Title: Chromatin-bound Sox2 interactors in neurons derived from mouse embryonic stem cells: Sox2 ChIP-SICAP versus IgG control

Mouse embryonic stem cells were differentiated over ten days into postmitotic glutamatergic neurons. This involved embryoid body formation after LIF withdrawal, retinoic acid treatment and plating in N2/B27 medium. Sox2 is a pluripotency transcription factor that is also active in neural cells. ChIP-SICAP first immunoprecipitates Sox2 from crosslinked, sheared chromatin, then biotinylates the attached DNA and captures it on streptavidin, so that mainly proteins sitting on Sox2-bound DNA are recovered. The same procedure with a non-specific IgG antibody serves as background control.

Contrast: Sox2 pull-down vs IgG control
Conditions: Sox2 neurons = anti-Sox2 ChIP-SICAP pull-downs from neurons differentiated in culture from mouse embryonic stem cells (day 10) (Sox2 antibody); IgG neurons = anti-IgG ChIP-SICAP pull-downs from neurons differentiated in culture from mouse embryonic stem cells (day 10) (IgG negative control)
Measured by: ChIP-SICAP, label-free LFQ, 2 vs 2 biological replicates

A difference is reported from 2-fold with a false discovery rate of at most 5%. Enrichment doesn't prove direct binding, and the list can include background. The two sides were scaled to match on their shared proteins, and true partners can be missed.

Of 29 proteins tested, 10 were enriched.

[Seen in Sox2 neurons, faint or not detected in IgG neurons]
Erh [P84089]: 2/2 replicates; Sox2 [Q60I23]: 2/2 replicates; H3c2/H3c1 [P84228]: 2/2 replicates; H1-1 [P43275]: 2/2 replicates; Khsrp [Q3U0V1]: 2/2 replicates; Ddx17 [Q501J6]: 2/2 replicates; Hnrnpl [G5E924]: 2/2 replicates; Serbp1 [Q9CY58]: 2/2 replicates; Fubp1 [Q91WJ8]: 2/2 replicates; Fabp7 [P51880]: 2/2 replicates.

Sox2 itself was detected only in the Sox2 pull-downs, which supports the specificity of the capture. Most other enriched proteins are nucleic-acid-binding factors, including histones H3 and H1, the helicase DDX17, hnRNP L, the far-upstream-element binding proteins FUBP1 and KHSRP, and SERBP1, as expected for material pulled down together with chromatin. The brain fatty-acid-binding protein Fabp7, a marker of radial glia and neural progenitors, is also among them. Few proteins passed detection in this comparison, and 'only in test' means not detected in the IgG control rather than a measured fold change.